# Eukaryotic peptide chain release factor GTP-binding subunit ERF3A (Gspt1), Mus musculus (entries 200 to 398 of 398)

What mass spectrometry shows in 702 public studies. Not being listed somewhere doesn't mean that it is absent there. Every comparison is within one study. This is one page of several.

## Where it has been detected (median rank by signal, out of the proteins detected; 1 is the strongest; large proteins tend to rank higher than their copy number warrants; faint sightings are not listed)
  lacrimal gland | no. 690 of 1500 (1 study)
  monocytic MDSCs | no. 790 of 1900 (1 study)
  subcutaneous adipose tissue | no. 1400 of 6200 (2 studies, 1400 to 1500)
  peritoneal macrophages | no. 1500 of 6800 (1 study)
  MII oocytes | no. 1300 of 5200 (3 studies, 1000 to 1900)
  kidney | no. 1400 of 5500 (22 studies, middle half 1100 to 1700)
  striatum | no. 1400 of 5400 (8 studies, middle half 1200 to 1700)
  8-cell embryo | no. 800 of 1900 (4 studies, 700 to 1700)
  lung neutrophils | no. 1200 of 4000 (2 studies, 900 to 1500)
  hepatocytes | no. 1200 of 3900 (5 studies, 380 to 3300)
  colon | no. 1100 of 3300 (10 studies, middle half 920 to 1200)
  extensor digitorum longus muscle | no. 1100 of 3400 (2 studies, 770 to 1400)
  sciatic nerve | no. 1300 of 4500 (5 studies, 800 to 1700)
  hypothalamus | no. 1500 of 6000 (7 studies, 350 to 2500)
  soleus muscle | no. 1300 of 4500 (6 studies, 830 to 1500)
  adipose tissue | no. 1500 of 6500 (1 study)
  metaphase II oocytes | no. 780 of 1600 (1 study)
  corpus callosum | no. 1400 of 5100 (2 studies, 1000 to 1700)
  4-cell embryo | no. 880 of 2000 (3 studies, 740 to 1900)
  prostate | no. 1100 of 3100 (2 studies, 1000 to 1100)
  2-cell embryo | no. 840 of 1800 (2 studies, 770 to 910)
  fetal liver HSPCs | no. 1200 of 3800 (1 study)
  aorta | no. 1200 of 4000 (4 studies, 830 to 1400)
  bone marrow-derived macrophages (Mus musculus with Mycobacterium avium) | no. 910 of 2100 (1 study)
  marginal zone B cells | no. 1400 of 4900 (1 study)
  splenic marginal zone B cells | no. 1400 of 4900 (1 study)
  3T3-L1 adipocytes | no. 1100 of 3000 (1 study)
  abscess interface (Mus musculus with Staphylococcus aureus) | no. 920 of 2200 (1 study)
  skeletal muscle | no. 1200 of 3600 (13 studies, middle half 1000 to 1700)
  hippocampus | no. 1300 of 4300 (39 studies, middle half 990 to 1700)
  cortex | no. 1300 of 4200 (3 studies, 960 to 2000)
  ventral tegmental area | no. 1100 of 3200 (1 study)
  gonadal white adipocytes | no. 1700 of 7600 (1 study)
  retina | no. 1300 of 4500 (12 studies, middle half 1100 to 1700)
  mini-oocytes | no. 1600 of 6000 (1 study)
  flexor digitorum brevis muscle | no. 820 of 1700 (1 study)
  cortical astrocytes | no. 1700 of 6500 (1 study)
  intestinal epithelial cells | no. 1800 of 7300 (1 study)
  bone marrow inflammatory monocytes | no. 1700 of 6700 (1 study)
  skin | no. 1100 of 2700 (3 studies, 970 to 1600)
  RIL-175 cells | no. 910 of 1900 (1 study)
  mixed forebrain culture | no. 1200 of 3300 (1 study)
  nucleus accumbens | no. 1500 of 5400 (1 study)
  astrocytes | no. 1700 of 6800 (2 studies, 1500 to 2000)
  C2C12 myotubes | no. 1300 of 3800 (3 studies, 1000 to 2400)
  primary hepatocytes | no. 1500 of 4900 (2 studies, 340 to 2600)
  cortical cultures | no. 690 of 1100 (1 study)
  blood plasma | no. 1000 of 2400 (1 study)
  right ventricle | no. 1500 of 4900 (3 studies, 900 to 1900)
  1-cell embryo | no. 950 of 2000 (2 studies, 740 to 1200)
  blood myeloid cells | no. 1700 of 6000 (1 study)
  spinal cord | no. 1200 of 3400 (4 studies, 1100 to 1400)
  heart | no. 1400 of 3800 (26 studies, middle half 1100 to 1800)
  splenic CD4+ T cells | no. 910 of 1700 (1 study)
  glomerular endothelial cells | no. 1400 of 4000 (1 study)
  jejunum | no. 1500 of 4500 (4 studies, 590 to 1700)
  colon epithelial cells | no. 1500 of 4700 (5 studies, 710 to 2400)
  late 2-cell embryo | no. 1600 of 5200 (2 studies, 1200 to 2000)
  cornea | no. 750 of 1100 (1 study)
  spleen B cells | no. 1700 of 5900 (2 studies, 1000 to 2400)
  small intestine epithelium | no. 1500 of 4200 (2 studies, 1200 to 1800)
  podocytes | no. 1700 of 5500 (2 studies, 1200 to 2100)
  left ventricle | no. 1600 of 4900 (4 studies, 830 to 1900)
  glomerulus | no. 1400 of 4100 (4 studies, 760 to 1900)
  Hoxb8-derived neutrophils | no. 1400 of 3900 (1 study)
  prefrontal cortex | no. 1700 of 5600 (4 studies, 440 to 2400)
  brainstem | no. 1600 of 5000 (2 studies, 1200 to 2000)
  brown adipose tissue | no. 1600 of 4600 (9 studies, middle half 1100 to 1800)
  forebrain excitatory neurons | no. 1600 of 4700 (1 study)
  brain endothelial cells | no. 1500 of 4300 (5 studies, 1100 to 2600)
  renal proximal tubule cells | no. 1100 of 2000 (1 study)
  hippocampal slice culture | no. 1000 of 1800 (1 study)
  full-grown oocytes | no. 1400 of 3200 (2 studies, 940 to 1800)
  kidney abscess (Mus musculus with Staphylococcus aureus) | no. 1100 of 2100 (1 study)
  synovial fluid | no. 1100 of 2000 (1 study)
  late 1-cell embryo | no. 1800 of 5200 (2 studies, 1400 to 2200)
  sperm | no. 1600 of 4200 (3 studies, 1300 to 2000)
  tibialis anterior muscle | no. 1100 of 2000 (3 studies, 950 to 1500)
  hippocampal CA pyramidal cell layer | no. 1600 of 3800 (1 study)
  colon epithelium (Mus musculus with Citrobacter rodentium) | no. 2100 of 6300 (1 study)
  cardiomyocytes | no. 2000 of 5800 (2 studies, 700 to 3300)
  mesangial cells | no. 1600 of 3500 (1 study)
  heart infarct border zone | no. 1400 of 2900 (1 study)
  Purkinje cells | no. 1400 of 2600 (1 study)
  aortic root | no. 1400 of 2400 (1 study)
  olfactory bulb | no. 2000 of 4800 (2 studies, 1600 to 2400)
  circle of Willis | no. 1800 of 4000 (1 study)
  splenic red pulp macrophages | no. 2300 of 6400 (1 study)
  cerebral microvessels | no. 1500 of 2300 (1 study)
  dentate gyrus granule cell layer | no. 1900 of 3700 (1 study)
  cortical GFP-negative cells | no. 2000 of 3900 (2 studies, 1600 to 2300)
  medial prefrontal cortex | no. 1600 of 2400 (1 study)
  glomeruli | no. 3200 of 9700 (1 study)
  midbrain | no. 2300 of 5100 (1 study)
  frontal cortex | no. 2600 of 5400 (2 studies, 2300 to 2800)
  intestinal crypts | no. 2200 of 3800 (2 studies, 2100 to 2300)
  kidney glomerulus | no. 4200 of 8800 (1 study)

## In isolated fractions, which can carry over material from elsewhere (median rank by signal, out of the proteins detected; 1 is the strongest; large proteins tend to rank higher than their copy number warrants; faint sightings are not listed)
  MH-S cells, extracellular vesicles | no. 220 of 4300 (1 study)
  retina photoreceptor segments, photoreceptor segments | no. 250 of 3000 (1 study)
  primary myoblasts, cytoplasm | no. 310 of 3800 (1 study)
  blood plasma, extracellular vesicles | no. 200 of 1500 (1 study)
  liver, extracellular matrix | no. 300 of 2800 (1 study)
  embryonic stem cells, cytosol | no. 340 of 3300 (1 study)
  stem cells, chromatin | no. 390 of 4300 (1 study)
  retina outer nuclear layer, outer nuclear layer | no. 350 of 3200 (1 study)
  lung, extracellular vesicles | no. 330 of 2600 (1 study)
  mesothelial cells, cytosol | no. 450 of 4200 (1 study)
  liver, post-nuclear supernatant | no. 440 of 3800 (1 study)
  bone marrow, cytoplasm | no. 660 of 7300 (1 study)
  induced regulatory T cells, cell surface | no. 380 of 2400 (1 study)
  C2C12 cells, cytoplasm | no. 770 of 6900 (1 study)
  liver, nuclear extract | no. 750 of 6500 (1 study)
  cerebral cortex, synaptoneurosomes | no. 870 of 8600 (1 study)
  hippocampus, cytosol | no. 850 of 7800 (1 study)
  hepatic stellate cells, cytosol | no. 540 of 3100 (1 study)
  kidney, nuclear extract | no. 830 of 7200 (1 study)
  lung, nuclear extract | no. 860 of 7400 (1 study)
  bone marrow neutrophils, neutrophil extracellular traps | no. 680 of 4600 (1 study)
  cortical neuron neurites, neurites | no. 710 of 4500 (1 study)
  small intestinal epithelial cells, cytosol | no. 770 of 4900 (1 study)
  cerebral cortex, cytosol | no. 1000 of 8200 (1 study)
  iKras PDAC cells, RNA-bound proteins (OOPS interface) | no. 570 of 2600 (1 study)
  gastrocnemius muscle, soluble fraction | no. 760 of 4300 (1 study)
  astrocytes, culture medium | no. 680 of 3400 (1 study)
  pancreatic cancer cells, culture medium | no. 610 of 2800 (1 study)
  T-cell blasts, T-cell immunological synaptosomes | no. 690 of 3300 (1 study)
  brain endothelial cells, extracellular vesicles | no. 840 of 4900 (1 study)
  heart left ventricle, soluble fraction | no. 760 of 3800 (1 study)
  bone marrow neutrophils, neutrophil extracellular traps (Mus musculus with SFTS virus) | no. 840 of 4200 (1 study)
  heart, decellularized extracellular matrix | no. 670 of 2600 (1 study)
  frontal cortex, synaptosomes | no. 720 of 3000 (1 study)
  GT1-7 cells, mitochondria | no. 780 of 3400 (1 study)
  GT1-7 cells, light organelle pellet | no. 800 of 3500 (1 study)
  T-cell blasts, exosomes | no. 760 of 3100 (1 study)
  iKras PDAC cells, OOPS organic phase | no. 740 of 2800 (1 study)
  cancer-associated fibroblasts, culture medium | no. 830 of 3400 (1 study)
  9091 pancreatic cancer cells, culture medium | no. 790 of 2700 (1 study)
  brain, synaptic vesicles | no. 870 of 3100 (1 study)
  skeletal muscle, soluble fraction | no. 870 of 3100 (1 study)
  pancreas, soluble fraction | no. 1000 of 4000 (1 study)
  embryonic stem cells, nucleus | no. 1300 of 5400 (2 studies, 800 to 1700)
  striatum, synaptosomes | no. 1500 of 7800 (1 study)
  cerebral cortex, synaptosomes | no. 1600 of 8100 (1 study)
  cortical neuron soma, soma | no. 1400 of 5800 (1 study)
  mesothelial cells, membranes | no. 1400 of 6000 (1 study)
  brain, synaptoneurosomes | no. 1200 of 4300 (1 study)
  brown adipose tissue, mitochondria | no. 1300 of 4300 (1 study)
  liver, cytoplasm | no. 1600 of 6600 (1 study)
  hippocampus, synaptosomes | no. 1800 of 8100 (1 study)
  bone marrow, membranes | no. 2100 of 8500 (1 study)
  brain microvessels, microvascular fragments | no. 2400 of 9100 (1 study)

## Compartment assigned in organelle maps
  cytoplasm | liver

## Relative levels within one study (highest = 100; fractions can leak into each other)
  thymus 100, spleen 67, lung 42, kidney 4
  fractions of neural stem cells: cytosol 100, whole 69, nucleus 17
  fractions of 4T1 cells: large extracellular vesicles 100, small extracellular vesicles 81, blebbisomes 65, 2800 g pellet 40, down to motile vesicles 19

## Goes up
  primary B cells from mouse lymph nodes, activated in culture; LPS + IL-4 stimulation vs naive: 2.2× (n=3)
  primary B cells from mouse lymph nodes; activated vs naive: 2× (n=3)
  CD19+ B cells sorted from lymph nodes of adult C57BL/6 mice; LPS and IL-4 (24 h) vs naive: 2.1× (n=3)
  B cells purified from lymph nodes of adult C57BL/6 mice; anti-CD40 (40 h) vs naive: 1.8× (n=3)
  B cells purified from lymph nodes of adult C57BL/6 mice; anti-CD40 + IL-4 (40 h) vs naive: 2.1× (n=3)
  B cells purified from lymph nodes of adult C57BL/6 mice; anti-IgM (40 h) vs naive: 2.6× (n=3)
  B cells purified from lymph nodes of adult C57BL/6 mice; anti-IgM + anti-CD40 (40 h) vs naive: 2.6× (n=3); this study has 2 more such comparisons
  CD8+ T cells from wild-type mice; CD3/CD28 stimulation for 48 h vs not stimulated, Foxk1 knockout: 1.9× (n=4)
  cerebellum of adult mice; insulin glargine vs vehicle, in Atm knockout: 1.8× (n=3)
  mouse embryonic fibroblasts and early iPSC colonies during reprogramming with Yamanaka factors; day 3 vs day 0 of reprogramming, CYLD-deficient: 1.8× (n=3)
  mouse embryonic stem cells (E14TG2a) differentiated towards epiblast-like cells; 48 h of epiblast-like cell induction vs untreated: 1.8× (n=4)
  mouse embryonic stem cells (E14TG2a) differentiated towards epiblast-like cells; 72 h of epiblast-like cell induction vs untreated: 1.6× (n=4)
  sorted Lin-Sca1+c-Kit+ hematopoietic stem and progenitor cells from E16.5 fetal liver of mice; Becn1 knockout vs wild type, E16.5: 4.6× (n=3)
  hearts of 26-day-old Bud23 fl/fl mice; Bud23 knockout (Mck-Cre) vs Cre-negative littermate control: 1.8× (n=3)
  heart tissue of mice; Barth syndrome model vs wild type, both given solvent: 4.3× (n=3)
  naive CD4+ T cells purified from spleens of mice; 24 h activation with anti-CD3/CD28 vs resting, young mice: 1.9× (n=3)
  flow-sorted splenic CD4+ T cells from Plasmodium chabaudi-infected mice at day 6 of infection; activated (CD11a-positive) vs control (CD11a-negative) CD4+ T cells, in wild-type mice: 1.5× (n=3)
  flow-sorted splenic CD4+ T cells from Plasmodium chabaudi-infected mice at day 6 of infection; activated (CD11a-positive) vs control (CD11a-negative) CD4+ T cells, in P2rx7 knockout mice: 1.8× (n=3)

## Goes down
  secreted proteins in concentrated culture supernatant of mouse 9091 pancreatic cancer cells; trametinib plus nintedanib (7 days) vs untreated: 1.6× (n=3)
  brain of C57BL/6J mice; 4 weeks vs 1 week of age: 1.5× (n=9)
  decellularized extracellular matrix of colon from mice; DSS colitis day 80 vs healthy: 2.9× (n=5)
  EpCAM+ colonic epithelial cells sorted from distal colon of C57BL/6 mice; CRM12 C. rodentium-attached cells (6 dpi) vs uninfected: 1.4× (n=3)
  mouse embryonic fibroblasts and early iPSC colonies during reprogramming with Yamanaka factors; CYLD-deficient vs wild-type, day 3 of reprogramming: 1.8× (n=3)
  mouse embryonic fibroblasts and early iPSC colonies during reprogramming with Yamanaka factors; CYLD-deficient vs wild-type, day 4 of reprogramming: 1.6× (n=3)
  neutrophils differentiated from mouse Hoxb8 cells for 4 days vs mouse Hoxb8 cell-derived progenitors, before differentiation; day 4 neutrophils vs day 0 progenitors, control cells: 2.1× (n=3)
  primary hepatocytes isolated from liver of adult male C57BL/6NTac mice and 2D-cultured vs liver of adult male C57BL/6NTac mice; 24 h 2D culture of primary hepatocytes vs whole liver: 3.3× (n=8)

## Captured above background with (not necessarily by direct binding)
  streptavidin pull-downs of biotinylated proteins from BV-2 mouse microglia expressing TurboID alone vs streptavidin pull-downs of biotinylated proteins from untransduced BV-2 mouse microglia; TurboID-expressing cells vs untransduced cells, both with biotin and PBS: quantified only in TurboID PBS (n=3)
  streptavidin pull-downs from cortex of adult mice; Camk2a-TurboID neuron pull-down vs no-TurboID control pull-down: 2.9× (n=3)
  co-immunoprecipitates from cultured mouse hippocampal neurons (DIV 20); alpha-adducin pull-down vs control IgG: quantified only in adducin bait (n=2)
  streptavidin pull-downs from mouse MuTuDC dendritic cells expressing TurboID-IRAP; biotin added vs no biotin, after yeast cell uptake: 3.1× (n=4)
  streptavidin pull-downs of biotinylated proteins from S-phase synchronized mouse NIH3T3 cells; MCM2-TurboID pull-down vs control: 2.4× (n=2)
  streptavidin pull-downs of biotinylated proteins from S-phase synchronized mouse NIH3T3 cells; POLE4-TurboID pull-down vs control: 2.5× (n=2)
  streptavidin pull-downs from somatosensory cortex of Tlx3-Cre mice (layer 5 IT neurons); PSD-targeted TurboID vs no TurboID: 2.9× (n=2)
  streptavidin pull-downs from somatosensory cortex of Sim1-Cre mice (layer 5 PT neurons); PSD-targeted TurboID vs no TurboID: 2.3× (n=2)

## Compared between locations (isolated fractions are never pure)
  extracellular vesicles from mouse 4T1 breast cancer cells; MoVes vs small EVs: 3.8× lower (n=3)
  extracellular vesicles from mouse 4T1 breast cancer cells; MoVes vs large EVs: 6.3× lower (n=3)
  Mus musculus; brain capillary fraction vs whole brain lysate: 4.2× lower (n=4)
  Mus musculus; isolated brain endothelial cells vs full brain tissue: 2.3× lower (n=4)
  Mus musculus; lung vs kidney: 6.9× higher (n=3)
  Mus musculus nuclear extract; lung vs liver, ZT10: 1.9× lower (n=3)
  mouse neural stem cells; nucleus vs whole cell input: 4.2× lower (n=4)
  mouse neural stem cells; nucleus vs cytosol: 6× lower (n=4)
  Mus musculus; outer nuclear layer vs photoreceptor segments, in control mice: 1.6× lower (n=6)
  Mus musculus T-cell blasts; exosomes vs parental cell lysate: 1.9× lower (n=3)